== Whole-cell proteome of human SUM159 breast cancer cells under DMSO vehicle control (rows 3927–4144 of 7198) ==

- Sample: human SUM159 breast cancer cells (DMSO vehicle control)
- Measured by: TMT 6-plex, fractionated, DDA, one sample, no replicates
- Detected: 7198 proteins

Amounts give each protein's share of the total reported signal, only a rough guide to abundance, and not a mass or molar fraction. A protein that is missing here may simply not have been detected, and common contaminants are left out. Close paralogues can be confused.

Rank	Symbol	Abundance (ppm)
3927	ABCB7	41
3928	CPPED1	41
3929	CWF19L2	41
3930	SLC7A5	41
3931	ZC2HC1A	41
3932	RNF14	41
3933	NHSL1	41
3934	SMAD5	41
3935	QSOX1	41
3936	RPF1	41
3937	CEP152	41
3938	RMND1	41
3939	CARNMT1	41
3940	PCBP3	41
3941	ARRB2	41
3942	SNX27	41
3943	MRPL13	41
3944	PAK4	41
3945	TRIM33	41
3946	COX17	41
3947	PRPF39	41
3948	DCUN1D5	41
3949	GNPDA2	41
3950	FBXL18	41
3951	REFSEQ:XP_585019	41
3952	LSM3	41
3953	ATAD3B	41
3954	CCDC51	41
3955	USP22	41
3956	RRN3	41
3957	HAUS3	41
3958	POLE4	41
3959	LLPH	41
3960	ZNF280D	41
3961	CSNK1D	41
3962	RPTOR	41
3963	PTDSS1	41
3964	EXOC6	41
3965	TTC28	41
3966	HOMER3	41
3967	SH3BP1	41
3968	TIMELESS	41
3969	SEC11A	41
3970	ZFP36L1	41
3971	POP4	41
3972	COPS7B	40
3973	CUEDC2	40
3974	DUS2	40
3975	NUDT9	40
3976	POLG2	40
3977	THOC6	40
3978	SETD1A	40
3979	ZNF512B	40
3980	CAMKK2	40
3981	CSPG4	40
3982	ENSEMBL:ENSBTAP00000016046	40
3983	RBMX2	40
3984	CYTH1	40
3985	COL8A1	40
3986	DTWD1	40
3987	MTRR	40
3988	C19orf47	40
3989	ASCC2	40
3990	MRPL17	40
3991	CHMP4A	40
3992	GALNT1	40
3993	BCR	40
3994	SDC1	40
3995	WBP2	40
3996	CETN2	40
3997	THAP12	40
3998	PFKFB3	40
3999	IDI1	40
4000	MELK	40
4001	PRKCDBP	40
4002	R3HDM1	40
4003	COG8	40
4004	BDH2	40
4005	NDUFB1	40
4006	DGKA	40
4007	FOXO1	40
4008	GPSM1	40
4009	ASAP2	40
4010	GCFC2	40
4011	ABR	40
4012	HECTD3	40
4013	AGPAT4	39
4014	CYB5A	39
4015	BCOR	39
4016	SPIN1	39
4017	SHCBP1	39
4018	NCOA3	39
4019	PKMYT1	39
4020	VPS26B	39
4021	RBM45	39
4022	MRPS12	39
4023	COMMD1	39
4024	RGPD8	39
4025	TIMMDC1	39
4026	TXNRD2	39
4027	MAPK15	39
4028	PHRF1	39
4029	CENPS	39
4030	MEAK7	39
4031	DDHD2	39
4032	SLC1A3	39
4033	PLXNA1	39
4034	CBX4	39
4035	TTC19	39
4036	AGAP1	39
4037	CENPV	39
4038	GTPBP6	39
4039	GBA	39
4040	PSMD10	39
4041	AURKB	39
4042	ALDH16A1	39
4043	DPH2	39
4044	MAP3K4	39
4045	KNSTRN	39
4046	TRMT61A	39
4047	LPXN	39
4048	L3HYPDH	39
4049	CDYL	39
4050	CA13	39
4051	DSP	39
4052	ITGB4	39
4053	CARS2	39
4054	EI24	39
4055	RRAS2	39
4056	DIXDC1	39
4057	NUDT3	39
4058	RAB8B	39
4059	NACC1	39
4060	CD99	39
4061	ZNF207	39
4062	BUD23	39
4063	VAV3	38
4064	TAX1BP1	38
4065	SELENOH	38
4066	NKTR	38
4067	AHDC1	38
4068	CHCHD6	38
4069	TFCP2	38
4070	RIDA	38
4071	MRPL18	38
4072	TNS2	38
4073	LOXL2	38
4074	TOMM20	38
4075	TDRD7	38
4076	C2CD5	38
4077	NAB1	38
4078	STRBP	38
4079	REV3L	38
4080	ARMCX3	38
4081	EXOG	38
4082	DAXX	38
4083	ARL8A	38
4084	SCO2	38
4085	TMEM237	38
4086	SURF2	38
4087	CIR1	38
4088	SLX9	38
4089	BAG1	38
4090	HCFC2	38
4091	BNIP1	38
4092	ARMC10	38
4093	SH2D4A	38
4094	CGREF1	38
4095	COQ8A	38
4096	LZTFL1	38
4097	PNPLA6	38
4098	NPC1	37
4099	SYNJ2BP-COX16	37
4100	TAF9	37
4101	MACROD1	37
4102	ERCC6	37
4103	FAM195B	37
4104	RB1CC1	37
4105	ANKS1A	37
4106	XPNPEP3	37
4107	BRD9	37
4108	GPX1	37
4109	SAP30	37
4110	RELB	37
4111	UBE2J1	37
4112	SOWAHC	37
4113	KLC4	37
4114	OSMR	37
4115	RNASEL	37
4116	SMAP1	37
4117	CDC42EP1	37
4118	TRIM26	37
4119	THNSL1	37
4120	APPL2	37
4121	CEP164	37
4122	HMCES	37
4123	NME7	37
4124	WDR62	37
4125	C18orf21	37
4126	PARP9	37
4127	PRKACA	37
4128	MASTL	37
4129	NME2P1	37
4130	SIL1	37
4131	PARP12	37
4132	PHF11	37
4133	CDC26	37
4134	ERI3	37
4135	LYPLAL1	37
4136	GSDMD	37
4137	GEMIN2	37
4138	PXK	37
4139	SIPA1L1	37
4140	LCOR	37
4141	CPSF4	37
4142	DUS3L	37
4143	HAGH	37
4144	COMMD10	37